**Signal peptidase complex catalytic subunit SEC11 (SEC11A), Sus scrofa**

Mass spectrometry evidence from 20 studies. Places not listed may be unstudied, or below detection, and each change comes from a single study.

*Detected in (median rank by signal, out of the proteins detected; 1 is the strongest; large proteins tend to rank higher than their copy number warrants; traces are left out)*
pancreatic ductal organoids  no. 830 of 8300 (1 study)
lung  no. 730 of 6100 (1 study)
liver  no. 920 of 5600 (1 study)
proximal colon  no. 740 of 3500 (1 study)
pituitary gland  no. 1000 of 6400 (1 study)
anterior pituitary cells  no. 1000 of 6400 (1 study)
sperm  no. 620 of 1300 (1 study)
lung  no. 1300 of 4600 (1 study)
distal colon  no. 1200 of 3200 (1 study)
small intestine submucosa  no. 780 of 1300 (1 study)
sperm  no. 890 of 1700 (1 study)
vocal fold  no. 930 of 1600 (1 study)
cecum  no. 1400 of 3500 (1 study)
granulosa cells  no. 1500 of 3700 (2 studies, 1300 to 1600)
ileum  no. 1400 of 3300 (1 study)
peripheral blood mononuclear cells  no. 1300 of 2800 (1 study)
pancreas  no. 2000 of 6500 (2 studies, 1100 to 2900)
jejunum  no. 1500 of 3500 (1 study)
breast  no. 1200 of 2200 (1 study)
duodenum  no. 1500 of 3500 (1 study)
longissimus dorsi muscle  no. 1800 of 5100 (1 study)
stomach pylorus  no. 1400 of 3000 (1 study)
kidney  no. 1900 of 3300 (1 study)
endometrium  no. 2400 of 5100 (1 study)
lung lower lobe  no. 2200 of 3200 (1 study)

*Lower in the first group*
longissimus dorsi muscle of large-body Lijiang pigs | 6 months vs 0 months old, large-body Lijiang pigs | 1.9-fold (n=3)